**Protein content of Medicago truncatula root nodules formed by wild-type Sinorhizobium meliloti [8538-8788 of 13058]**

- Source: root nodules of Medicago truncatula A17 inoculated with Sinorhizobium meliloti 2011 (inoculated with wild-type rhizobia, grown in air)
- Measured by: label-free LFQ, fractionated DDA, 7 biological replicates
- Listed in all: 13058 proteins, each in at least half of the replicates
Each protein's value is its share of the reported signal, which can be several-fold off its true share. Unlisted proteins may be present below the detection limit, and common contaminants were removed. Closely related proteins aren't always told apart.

| Rank | Gene or accession | Description | Matched species | Amount (ppm) | Detected in |
| --- | --- | --- | --- | --- | --- |
| 8538 | G7L2W9 | AT-hook motif nuclear-localized protein | Medicago truncatula | 11 | 7/7 |
| 8539 | ID:35965860 | hypothetical protein | Sinorhizobium meliloti | 11 | 7/7 |
| 8540 | miaA | putative tRNA delta2-isopentenylpyrophosphate transferase | Sinorhizobium meliloti | 11 | 7/7 |
| 8541 | dppC2 | Putative dipeptide transport system permease ABC transporter | Sinorhizobium meliloti | 11 | 6/7 |
| 8542 | 25483283 | Methyltransferase | Medicago truncatula | 11 | 7/7 |
| 8543 | 11442127 | Putative P-loop containing nucleoside triphosphate hydrolase | Medicago truncatula | 11 | 7/7 |
| 8544 | MTR_2g078340 | Calcium-binding EF-hand protein | Medicago truncatula | 11 | 7/7 |
| 8545 | 11411723 | Evolutionarily carboxy-terminal region protein | Medicago truncatula | 11 | 7/7 |
| 8546 | agpC | ABC-type alpha-galactoside transport system,permease component | Sinorhizobium meliloti | 11 | 7/7 |
| 8547 | 25482436 | Uncharacterized protein | Medicago truncatula | 11 | 6/7 |
| 8548 | gloB | Putative hydroxyacylglutathione hydrolase (glyoxalase II) (GLX II) protein | Sinorhizobium meliloti | 11 | 7/7 |
| 8549 | 25487617 | Lipoyl synthase, mitochondrial | Medicago truncatula | 11 | 7/7 |
| 8550 | 11443836 | Phospholipase A1 | Medicago truncatula | 11 | 7/7 |
| 8551 | 11420802 | PHD finger protein, putative | Medicago truncatula | 11 | 7/7 |
| 8552 | 25500617 | Starch synthase, chloroplastic/amyloplastic | Medicago truncatula | 11 | 4/7 |
| 8553 | A0A072W2B7 | Plant phospholipase-like protein | Medicago truncatula | 11 | 7/7 |
| 8554 | 25485757 | Importin-like protein | Medicago truncatula | 11 | 7/7 |
| 8555 | 25490255 | ATRAD3-like protein | Medicago truncatula | 11 | 7/7 |
| 8556 | A0A072U3A4 | ABC transporter family protein | Medicago truncatula | 11 | 7/7 |
| 8557 | G7L1Q0 | LRR receptor-like kinase | Medicago truncatula | 11 | 7/7 |
| 8558 | MTR_3g463060 | Cytochrome P450 family-dependent fatty acid hydroxylase | Medicago truncatula | 11 | 7/7 |
| 8559 | A0A072UPL6 | Actin cross-linking protein | Medicago truncatula | 11 | 7/7 |
| 8560 | G7KYN6 | Putative hydrolase | Medicago truncatula | 11 | 7/7 |
| 8561 | ID:35937722 | Alpha-galactosidase | Sinorhizobium meliloti | 11 | 7/7 |
| 8562 | ID:35967560 | Hypothetical protein | Sinorhizobium meliloti | 11 | 7/7 |
| 8563 | 25485560 | F1F0-ATPase inhibitor protein | Medicago truncatula | 11 | 4/7 |
| 8564 | MTR_5g064915 | Transmembrane protein, putative | Medicago truncatula | 11 | 5/7 |
| 8565 | 25485742 | Protein phosphatase 2C-like protein | Medicago truncatula | 11 | 7/7 |
| 8566 | exsB | Queuosine biosynthesis protein,probable succinoglycan biosynthesis regulator | Sinorhizobium meliloti | 11 | 7/7 |
| 8567 | 25483306 | Putative angiotensin-converting enzyme 2 | Medicago truncatula | 11 | 7/7 |
| 8568 | A0A072U797 | PCF11P-related protein | Medicago truncatula | 11 | 7/7 |
| 8569 | 11423401 | Putative small-subunit processome, Utp14 protein | Medicago truncatula | 11 | 7/7 |
| 8570 | SERK1 | Putative transferase, protein kinase RLK-Pelle-LRR-II family | Medicago truncatula | 11 | 7/7 |
| 8571 | MTR_3g011510 | Putative transcription factor C2H2 family | Medicago truncatula | 11 | 7/7 |
| 8572 | 25486512 | Frigida interacting protein | Medicago truncatula | 11 | 7/7 |
| 8573 | 25480789 | Heat shock protein 70 (HSP70)-interacting protein, putative | Medicago truncatula | 11 | 7/7 |
| 8574 | A0A072U5U6 | F-box/LRR protein, putative | Medicago truncatula | 11 | 7/7 |
| 8575 | 11420362 | 50S ribosomal protein L27 | Medicago truncatula | 11 | 7/7 |
| 8576 | ohrR | Putative organic hydroperoxide resistance transcriptional regulator | Sinorhizobium meliloti | 11 | 6/7 |
| 8577 | 11440276 | EF hand calcium-binding family protein | Medicago truncatula | 11 | 7/7 |
| 8578 | 11422276 | Putative anticodon-binding, Brix domain-containing protein | Medicago truncatula | 11 | 7/7 |
| 8579 | 25495351 | Malonyl-CoA:isoflavone 7-O-glucoside malonyltransferase | Medicago truncatula | 11 | 7/7 |
| 8580 | cheY2 | Response regulator consisting of a CheY-like receiver domain and a winged-helix DNA-binding domain protein | Sinorhizobium meliloti | 11 | 7/7 |
| 8581 | ID:35966278 | hypothetical protein | Sinorhizobium meliloti | 11 | 7/7 |
| 8582 | 25495556 | Transmembrane protein, putative | Medicago truncatula | 11 | 7/7 |
| 8583 | MTR_2g048390 | Phototropic-responsive NPH3 family protein | Medicago truncatula | 11 | 7/7 |
| 8584 | 25485437 | CwfJ carboxy-terminal 1-like protein | Medicago truncatula | 11 | 7/7 |
| 8585 | 25482580 | Receptor-like kinase | Medicago truncatula | 11 | 7/7 |
| 8586 | 25484199 | Putative exostosin | Medicago truncatula | 11 | 7/7 |
| 8587 | A0A072VG66 | Polygalacturonase/glycoside hydrolase family protein | Medicago truncatula | 11 | 7/7 |
| 8588 | folP | putative dihydropteroate synthase antibiotic resistance transferase folate protein | Sinorhizobium meliloti | 11 | 7/7 |
| 8589 | 25492017 | Beta-amylase | Medicago truncatula | 11 | 7/7 |
| 8590 | ID:35968373 | putative aldehyde dehydrogenase | Sinorhizobium meliloti | 11 | 7/7 |
| 8591 | cyaF1 | Putative adenylate cyclase | Sinorhizobium meliloti | 11 | 7/7 |
| 8592 | MTR_2g063620 | RING/FYVE/PHD zinc finger protein | Medicago truncatula | 11 | 7/7 |
| 8593 | ID:35967591 | hypothetical protein | Sinorhizobium meliloti | 11 | 7/7 |
| 8594 | 11417020 | Putative transcription factor C2H2 family | Medicago truncatula | 11 | 7/7 |
| 8595 | 11433869 | Carbonic anhydrase | Medicago truncatula | 11 | 7/7 |
| 8596 | lpxC | putative UDP-3-O-3-hydroxymyristoyl N-acetylglucosamine deacetylase | Sinorhizobium meliloti | 11 | 7/7 |
| 8597 | 25501362 | Ubiquitin carboxyl-terminal hydrolase | Medicago truncatula | 11 | 7/7 |
| 8598 | G7I4W3 | Casein kinase I-like protein | Medicago truncatula | 11 | 7/7 |
| 8599 | MTR_5g010620 | Transcription initiation factor IIE subunit beta | Medicago truncatula | 11 | 7/7 |
| 8600 | 11426947 | Putative small GTPase superfamily, P-loop containing nucleoside triphosphate hydrolase | Medicago truncatula | 11 | 7/7 |
| 8601 | 25493739 | Chromosome segregation protein Spc25 | Medicago truncatula | 11 | 7/7 |
| 8602 | ID:35968358 | Putative sensor histidine kinase transmembrane protein | Sinorhizobium meliloti | 11 | 7/7 |
| 8603 | ID:35935158 | Glycerone kinase | Sinorhizobium meliloti | 11 | 7/7 |
| 8604 | 11408126 | Protein HIRA | Medicago truncatula | 11 | 7/7 |
| 8605 | 25499176 | Uncharacterized protein | Medicago truncatula | 11 | 7/7 |
| 8606 | 11426128 | Uncharacterized protein | Medicago truncatula | 11 | 7/7 |
| 8607 | 11440895 | RING-type E3 ubiquitin transferase | Medicago truncatula | 11 | 7/7 |
| 8608 | 11415391 | Receptor-like serine/threonine-protein kinase | Medicago truncatula | 11 | 7/7 |
| 8609 | 11407823 | ABC1 family kinase | Medicago truncatula | 11 | 7/7 |
| 8610 | 25495036 | Phosphate-responsive 1 family protein | Medicago truncatula | 11 | 7/7 |
| 8611 | MTR_1g111180 | Serine/Threonine kinase domain protein | Medicago truncatula | 11 | 7/7 |
| 8612 | hisD2 | HisD2 histidinol dehydrogenase | Sinorhizobium meliloti | 11 | 7/7 |
| 8613 | 11432407 | F-box-like protein | Medicago truncatula | 11 | 7/7 |
| 8614 | G8A2H3 | DNA-(apurinic or apyrimidinic site) lyase | Medicago truncatula | 11 | 7/7 |
| 8615 | cobD | putative cobalamin biosynthesis transmembrane protein | Sinorhizobium meliloti | 11 | 7/7 |
| 8616 | 11425082 | AT-hook motif nuclear-localized protein | Medicago truncatula | 11 | 7/7 |
| 8617 | G7INW5 | Ribosome biogenesis regulatory protein | Medicago truncatula | 11 | 7/7 |
| 8618 | 11407795 | Fatty acid/sphingolipid desaturase | Medicago truncatula | 11 | 7/7 |
| 8619 | 25482441 | Receptor-like kinase plant-like protein, putative | Medicago truncatula | 11 | 7/7 |
| 8620 | 11437771 | Actin-related protein 2/3 complex subunit 3 | Medicago truncatula | 11 | 6/7 |
| 8621 | ibpA | putative myo-inositol ABC transporter,periplasmic solute-binding protein | Sinorhizobium meliloti | 11 | 6/7 |
| 8622 | G7K8Q7 | PHD-finger protein | Medicago truncatula | 11 | 7/7 |
| 8623 | ID:35967802 | Hypothetical protein | Sinorhizobium meliloti | 11 | 6/7 |
| 8624 | G7JHR5 | Transmembrane protein, putative | Medicago truncatula | 11 | 7/7 |
| 8625 | G7J7V1 | Auxin response factor | Medicago truncatula | 11 | 6/7 |
| 8626 | 25494057 | Clathrin adaptor complexes medium subunit family protein | Medicago truncatula | 11 | 7/7 |
| 8627 | 11445207 | Uncharacterized protein | Medicago truncatula | 11 | 7/7 |
| 8628 | 11430808 | Putative ATPase, AAA-type, core, AAA-type ATPase domain-containing protein | Medicago truncatula | 11 | 7/7 |
| 8629 | 25482107 | Peroxisomal biogenesis factor 11 family protein | Medicago truncatula | 11 | 7/7 |
| 8630 | G7JGU0 | Putative pseudouridylate synthase, tRNA pseudouridine(38-40) synthase | Medicago truncatula | 11 | 7/7 |
| 8631 | 25496870 | DNA (Cytosine-5)-methyltransferase CMT3-like protein | Medicago truncatula | 11 | 7/7 |
| 8632 | nosR | NosR regulatory protein | Sinorhizobium meliloti | 11 | 7/7 |
| 8633 | 11425078 | Germin-like protein | Medicago truncatula | 11 | 4/7 |
| 8634 | G7J1A2 | Putative transcription factor interactor and regulator FHA-SMAD family | Medicago truncatula | 11 | 7/7 |
| 8635 | G7JE65 | Putative transcription factor C2H2 family | Medicago truncatula | 11 | 7/7 |
| 8636 | A0A072URM1 | Two-component response regulator | Medicago truncatula | 11 | 7/7 |
| 8637 | 25496611 | Oxidoreductase family, NAD-binding rossmann fold protein | Medicago truncatula | 11 | 7/7 |
| 8638 | 25485412 | UNC-50 family protein | Medicago truncatula | 11 | 7/7 |
| 8639 | 25489584 | Putative transmembrane protein | Medicago truncatula | 11 | 7/7 |
| 8640 | ID:35968721 | putative short chain dehydrogenase | Sinorhizobium meliloti | 11 | 7/7 |
| 8641 | 25493345 | Alpha amino-terminal protein methyltransferase | Medicago truncatula | 11 | 7/7 |
| 8642 | 11428508 | AUGMIN subunit 5 | Medicago truncatula | 11 | 7/7 |
| 8643 | 11445416 | High-affinity nickel-transport family protein | Medicago truncatula | 11 | 6/7 |
| 8644 | A0A072VMJ6 | Putative transcription factor WD40-like family | Medicago truncatula | 11 | 7/7 |
| 8645 | 11425541 | COP1-interacting-like protein | Medicago truncatula | 11 | 7/7 |
| 8646 | 11444870 | LA-related protein 6 LA RNA-binding domain protein | Medicago truncatula | 11 | 7/7 |
| 8647 | 11430211 | Chaperone DnaJ domain protein | Medicago truncatula | 11 | 7/7 |
| 8648 | ncADH | Arogenate dehydrogenase | Medicago truncatula | 11 | 7/7 |
| 8649 | 11442499 | Nuclear speckle splicing regulatory protein, putative | Medicago truncatula | 11 | 7/7 |
| 8650 | MTR_7g094560 | Isoamylase-type starch debranching enzyme | Medicago truncatula | 11 | 7/7 |
| 8651 | LecRK1 | Lectin receptor kinase | Medicago truncatula | 11 | 7/7 |
| 8652 | cobE | putative cobalamin biosynthesis protein | Sinorhizobium meliloti | 11 | 7/7 |
| 8653 | 11443116 | 40S ribosomal protein S13 | Medicago truncatula | 11 | 4/7 |
| 8654 | ID:35969144 | Putative arginine ABC transporter,ATP-binding component | Sinorhizobium meliloti | 11 | 7/7 |
| 8655 | 25484062 | Receptor Serine/Threonine kinase | Medicago truncatula | 11 | 7/7 |
| 8656 | MTR_1g096410 | DnaJ heat shock amino-terminal domain protein | Medicago truncatula | 11 | 7/7 |
| 8657 | 25494438 | Putative WEB family protein | Medicago truncatula | 11 | 7/7 |
| 8658 | moaC | putative molybdenum cofactor biosynthesis protein C | Sinorhizobium meliloti | 11 | 7/7 |
| 8659 | G7IRJ8 | Xyloglucan endotransglucosylase/hydrolase | Medicago truncatula | 11 | 7/7 |
| 8660 | MTR_8g007675 | Alpha/beta fold hydrolase | Medicago truncatula | 11 | 7/7 |
| 8661 | G7K4Z3 | C2H2 type zinc-finger protein | Medicago truncatula | 11 | 7/7 |
| 8662 | 11417416 | Cyclic nucleotide-gated ion channel-like protein | Medicago truncatula | 11 | 7/7 |
| 8663 | G7L956 | ARID/bright DNA-binding domain protein | Medicago truncatula | 11 | 7/7 |
| 8664 | A0A072TVC6 | ARF GTPase activator | Medicago truncatula | 11 | 7/7 |
| 8665 | G7L7W3 | Putative tripeptidyl-peptidase II | Medicago truncatula | 11 | 7/7 |
| 8666 | 11416017 | Cytochrome b5-like heme/steroid-binding domain protein | Medicago truncatula | 11 | 7/7 |
| 8667 | G7IB74 | MAP kinase kinase kinase-like protein | Medicago truncatula | 11 | 7/7 |
| 8668 | MTR_0116s0090 | Viral movement protein | Medicago truncatula | 11 | 6/7 |
| 8669 | 11409067 | Phospholipase A1 | Medicago truncatula | 11 | 7/7 |
| 8670 | 11419599 | Makorin RING-zinc-finger protein | Medicago truncatula | 11 | 7/7 |
| 8671 | 11440873 | AP-5 complex subunit zeta-like protein | Medicago truncatula | 11 | 7/7 |
| 8672 | 25485710 | Putative transcription factor interactor and regulator CCHC(Zn) family | Medicago truncatula | 11 | 7/7 |
| 8673 | ID:35919931 | hypothetical protein | Sinorhizobium meliloti | 11 | 7/7 |
| 8674 | G7J1M7 | LRR and NB-ARC domain disease resistance protein | Medicago truncatula | 11 | 7/7 |
| 8675 | MTR_1g045870 | Cation/H+ exchanger 3 | Medicago truncatula | 11 | 7/7 |
| 8676 | G7IEG1 | CUE domain-containing protein | Medicago truncatula | 11 | 6/7 |
| 8677 | G7J2C4 | Autophagy-related protein | Medicago truncatula | 11 | 7/7 |
| 8678 | 11418639 | PRLI-interacting factor A | Medicago truncatula | 11 | 7/7 |
| 8679 | ID:35967705 | Putative ABC transporter ATP-binding protein | Sinorhizobium meliloti | 11 | 6/7 |
| 8680 | 25500396 | Dentin sialophosphoprotein-like protein | Medicago truncatula | 11 | 7/7 |
| 8681 | MTR_3g113790 | Abscisic acid-responsive (TB2/DP1, HVA22) family protein | Medicago truncatula | 11 | 7/7 |
| 8682 | MTR_5g083740 | PLAC8 family protein | Medicago truncatula | 11 | 7/7 |
| 8683 | MTR_7g115350 | Putative Zein-binding domain-containing protein | Medicago truncatula | 11 | 7/7 |
| 8684 | MTR_4g009340 | UPF0481 plant-like protein | Medicago truncatula | 11 | 7/7 |
| 8685 | G7JXV5 | Appr-1-P processing enzyme family protein | Medicago truncatula | 11 | 7/7 |
| 8686 | 25499710 | Ankyrin repeat 13B-like protein | Medicago truncatula | 11 | 7/7 |
| 8687 | MTR_2g026715 | Nudix hydrolase superfamily protein | Medicago truncatula | 10 | 7/7 |
| 8688 | 25496748 | Putative small GTPase superfamily, P-loop containing nucleoside triphosphate hydrolase | Medicago truncatula | 10 | 7/7 |
| 8689 | I3SRG1 | Mediator of RNA polymerase II transcription subunit 18 | Medicago truncatula | 10 | 7/7 |
| 8690 | 25486282 | Putative CAP Gly-rich domain, leucine-rich repeat domain, L domain-containing protein | Medicago truncatula | 10 | 7/7 |
| 8691 | 11415124 | Putative tripeptidyl-peptidase II | Medicago truncatula | 10 | 5/7 |
| 8692 | 11437429 | CHY zinc finger protein | Medicago truncatula | 10 | 7/7 |
| 8693 | MTR_1g026075 | Calcium-dependent kinase family protein | Medicago truncatula | 10 | 6/7 |
| 8694 | A0A072VSD2 | C2H2 zinc finger protein, putative | Medicago truncatula | 10 | 7/7 |
| 8695 | 11415877 | Glutaredoxin-like protein | Medicago truncatula | 10 | 7/7 |
| 8696 | 11445168 | Nodule Cysteine-Rich (NCR) secreted peptide | Medicago truncatula | 10 | 6/7 |
| 8697 | 11415259 | Choline/ethanolamine kinase | Medicago truncatula | 10 | 7/7 |
| 8698 | G7IJ45 | Photosystem II 10 kDa proteinPsbR protein | Medicago truncatula | 10 | 4/7 |
| 8699 | A0A072VPS8 | Methyltransferase | Medicago truncatula | 10 | 7/7 |
| 8700 | 25493913 | Isoaspartyl peptidase/L-asparaginase | Medicago truncatula | 10 | 7/7 |
| 8701 | MTR_7g074360 | STIG1-like protein | Medicago truncatula | 10 | 7/7 |
| 8702 | ID:35967589 | Hypothetical protein | Sinorhizobium meliloti | 10 | 6/7 |
| 8703 | 25482867 | BolA family transcriptional regulator | Medicago truncatula | 10 | 6/7 |
| 8704 | 11431914 | AAA-type ATPase family protein | Medicago truncatula | 10 | 7/7 |
| 8705 | MTR_2g047080 | Nodule Cysteine-Rich (NCR) secreted peptide | Medicago truncatula | 10 | 7/7 |
| 8706 | 11437047 | Glutathione S-transferase, amino-terminal domain protein | Medicago truncatula | 10 | 7/7 |
| 8707 | A0A072TMJ9 | Non-specific phospholipase C4 | Medicago truncatula | 10 | 7/7 |
| 8708 | btuD | ABC transporter,ATP-binding protein | Sinorhizobium meliloti | 10 | 7/7 |
| 8709 | A0A072V4H5 | 5-adenylylsulfate reductase | Medicago truncatula | 10 | 7/7 |
| 8710 | ID:35973340 | Putative amino-acid transport system permease ABC transporter | Sinorhizobium meliloti | 10 | 6/7 |
| 8711 | ID:35967221 | hypothetical protein | Sinorhizobium meliloti | 10 | 7/7 |
| 8712 | 25493161 | Lipoxygenase | Medicago truncatula | 10 | 7/7 |
| 8713 | MTR_7g115310 | FAD/NAD(P)-binding oxidoreductase family protein | Medicago truncatula | 10 | 7/7 |
| 8714 | G7I832 | Nucleolar GTPase, putative | Medicago truncatula | 10 | 7/7 |
| 8715 | ID:35965281 | Putative D-fucose,pyruvic acid or L-fucose ABC transporter,ATP-binding component | Sinorhizobium meliloti | 10 | 6/7 |
| 8716 | 11446448 | Myosin heavy chain-like protein | Medicago truncatula | 10 | 7/7 |
| 8717 | 11418791 | Anthocyanin 5-aromatic acyltransferase | Medicago truncatula | 10 | 7/7 |
| 8718 | 11405764 | MND1-interacting protein | Medicago truncatula | 10 | 7/7 |
| 8719 | 25490265 | DnaJ domain-containing protein | Medicago truncatula | 10 | 7/7 |
| 8720 | 25493568 | Electron carrier/iron ion-binding protein, putative | Medicago truncatula | 10 | 7/7 |
| 8721 | 25483103 | 50S ribosomal L24-like protein | Medicago truncatula | 10 | 6/7 |
| 8722 | 11442519 | Nucleoredoxin, putative | Medicago truncatula | 10 | 7/7 |
| 8723 | rnk2 | Putative regulator of nucleoside diphosphate kinase | Sinorhizobium meliloti | 10 | 7/7 |
| 8724 | 11432675 | GDSL-like lipase/acylhydrolase | Medicago truncatula | 10 | 7/7 |
| 8725 | G7J667 | Putative peroxiredoxin | Medicago truncatula | 10 | 7/7 |
| 8726 | ID:35935965 | putative sugar kinase,probably eggy family protein | Sinorhizobium meliloti | 10 | 6/7 |
| 8727 | 11408362 | Putative peptidase S1, PA clan | Medicago truncatula | 10 | 7/7 |
| 8728 | A0A072VQJ4 | Galactose oxidase/kelch repeat protein | Medicago truncatula | 10 | 7/7 |
| 8729 | G7KC24 | Bromo-adjacent-like (BAH) domain protein | Medicago truncatula | 10 | 7/7 |
| 8730 | G7JXI7 | Putative senescence/spartin-associated | Medicago truncatula | 10 | 7/7 |
| 8731 | 11424019 | Early response-like dehydration-protein | Medicago truncatula | 10 | 7/7 |
| 8732 | ID:35966074 | Putative arsenate reductase | Sinorhizobium meliloti | 10 | 6/7 |
| 8733 | G7IAG6 | Putative nucleotide-binding alpha-beta plait domain-containing protein | Medicago truncatula | 10 | 7/7 |
| 8734 | MTR_7g114850 | tRNA pseudouridine synthase | Medicago truncatula | 10 | 7/7 |
| 8735 | ID:35967916 | Putative transmembrane protein | Sinorhizobium meliloti | 10 | 7/7 |
| 8736 | 11418727 | MAP kinase kinase | Medicago truncatula | 10 | 7/7 |
| 8737 | 11428054 | BEL1-related homeotic protein | Medicago truncatula | 10 | 7/7 |
| 8738 | ID:35967994 | putative aminotransferase | Sinorhizobium meliloti | 10 | 7/7 |
| 8739 | A0A072VPE6 | 2OG-Fe(II) oxygenase family oxidoreductase | Medicago truncatula | 10 | 7/7 |
| 8740 | 11429451 | Lipoxygenase | Medicago truncatula | 10 | 7/7 |
| 8741 | purU2 | putative formyltetrahydrofolate deformylase | Sinorhizobium meliloti | 10 | 7/7 |
| 8742 | smoS | putative sorbitol dehydrogenase (L-iditol 2-dehydrogenase) | Sinorhizobium meliloti | 10 | 7/7 |
| 8743 | 11413286 | Pectate lyase | Medicago truncatula | 10 | 7/7 |
| 8744 | 11411425 | Histone-lysine N-methyltransferase | Medicago truncatula | 10 | 7/7 |
| 8745 | actP2 | Cu2+-exporting ATPase | Sinorhizobium meliloti | 10 | 7/7 |
| 8746 | 11414356 | Putative alpha/Beta hydrolase | Medicago truncatula | 10 | 7/7 |
| 8747 | 25497703 | MAPK phosphatase | Medicago truncatula | 10 | 7/7 |
| 8748 | 11414603 | Gibberellin 2-beta-dioxygenase | Medicago truncatula | 10 | 7/7 |
| 8749 | 25487687 | Putative transcription factor C3H family | Medicago truncatula | 10 | 4/7 |
| 8750 | G7JTA4 | SRP40, carboxy-terminal domain protein | Medicago truncatula | 10 | 7/7 |
| 8751 | xylB | Putative xylulose kinase | Sinorhizobium meliloti | 10 | 7/7 |
| 8752 | MTR_8g059615 | LRR receptor-like kinase | Medicago truncatula | 10 | 7/7 |
| 8753 | G7ISE1 | Zinc finger C-x8-C-x5-C-x3-H type protein | Medicago truncatula | 10 | 7/7 |
| 8754 | ID:35968386 | hypothetical protein | Sinorhizobium meliloti | 10 | 7/7 |
| 8755 | 25487058 | Putative sugar phosphate transporter domain-containing protein | Medicago truncatula | 10 | 6/7 |
| 8756 | MTR_4g085820 | Endonuclease or glycosyl hydrolase | Medicago truncatula | 10 | 7/7 |
| 8757 | I3SNR4 | NAD(P)-binding rossmann-fold protein | Medicago truncatula | 10 | 7/7 |
| 8758 | 25492723 | Lipid transfer protein | Medicago truncatula | 10 | 7/7 |
| 8759 | A0A072V5F1 | WPP domain associated protein | Medicago truncatula | 10 | 7/7 |
| 8760 | ID:35967250 | Hypothetical protein | Sinorhizobium meliloti | 10 | 7/7 |
| 8761 | 11438999 | 3-hydroxy-3-methylglutaryl coenzyme A synthase | Medicago truncatula | 10 | 7/7 |
| 8762 | G7JTG2 | 1-O-acylglucose:anthocyanin acyltransferase | Medicago truncatula | 10 | 7/7 |
| 8763 | 11420145 | Peptide/nitrate transporter | Medicago truncatula | 10 | 7/7 |
| 8764 | G7KHZ7 | Gamma-glutamyltranspeptidase | Medicago truncatula | 10 | 7/7 |
| 8765 | 25480539 | Cytochrome P450 family protein | Medicago truncatula | 10 | 7/7 |
| 8766 | ID:35935485 | putative methyltransferase | Sinorhizobium meliloti | 10 | 7/7 |
| 8767 | 11412425 | Putative transcription factor WD40-like family | Medicago truncatula | 10 | 7/7 |
| 8768 | 11409729 | Peptide/nitrate transporter | Medicago truncatula | 10 | 7/7 |
| 8769 | 25493429 | Pectin lyase superfamily protein | Medicago truncatula | 10 | 6/7 |
| 8770 | G7IDI2 | Putative sucrose-phosphate phosphatase | Medicago truncatula | 10 | 7/7 |
| 8771 | A0A072U3D2 | Mediator of RNA polymerase II transcription subunit 27 | Medicago truncatula | 10 | 7/7 |
| 8772 | ID:35968413 | putative transmembrane protein | Sinorhizobium meliloti | 10 | 7/7 |
| 8773 | 11407917 | Putative ybaK/aminoacyl-tRNA synthetase-associated domain-containing protein | Medicago truncatula | 10 | 7/7 |
| 8774 | 11414411 | Glycoside hydrolase family 3 protein | Medicago truncatula | 10 | 7/7 |
| 8775 | ID:35967968 | hypothetical protein | Sinorhizobium meliloti | 10 | 7/7 |
| 8776 | 25485477 | LRR receptor-like kinase | Medicago truncatula | 10 | 7/7 |
| 8777 | 25495224 | Putative glycosyltransferase | Medicago truncatula | 10 | 7/7 |
| 8778 | 25501056 | Cellulose synthase | Medicago truncatula | 10 | 7/7 |
| 8779 | MTR_7g109165 | Syntaxin of plants protein | Medicago truncatula | 10 | 7/7 |
| 8780 | MTR_4g031520 | Nodule Cysteine-Rich (NCR) secreted peptide | Medicago truncatula | 10 | 6/7 |
| 8781 | 25493792 | Putative ATPase, AAA-type, core, AAA-type ATPase domain-containing protein | Medicago truncatula | 10 | 7/7 |
| 8782 | 11413944 | Sister chromatid cohesion protein | Medicago truncatula | 10 | 7/7 |
| 8783 | 25483547 | Protein-lysine N-methyltransferase MTR_1g054315 | Medicago truncatula | 10 | 7/7 |
| 8784 | 25491338 | Peptide/nitrate transporter plant | Medicago truncatula | 10 | 7/7 |
| 8785 | A0A072TQA4 | Phosphopantothenoylcysteine decarboxylase | Medicago truncatula | 10 | 7/7 |
| 8786 | ID:35916077 | Putative pentose monosaccharide ABC transporter,periplasmic solute-binding protein | Sinorhizobium meliloti | 10 | 7/7 |
| 8787 | MTR_2g037140 | Disease resistance protein (TIR-NBS-LRR class), putative | Medicago truncatula | 10 | 7/7 |
| 8788 | A0A072U5S4 | Zinc finger matrin type 2 | Medicago truncatula | 10 | 7/7 |